== Drosophila melanogaster JhI-21 – Amino acid transporter protein JHI-21 [Q9VKC2] ==

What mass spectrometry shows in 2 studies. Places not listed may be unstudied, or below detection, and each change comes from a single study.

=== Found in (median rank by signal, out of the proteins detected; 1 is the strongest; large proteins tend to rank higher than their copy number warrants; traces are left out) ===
• S2R+ cells: no. 2100 of 4200 (1 study)
• prepupa: no. 4600 of 6900 (1 study)

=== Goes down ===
• Drosophila melanogaster prepupae | Lsp2 knockdown vs control | 2-fold (n=6)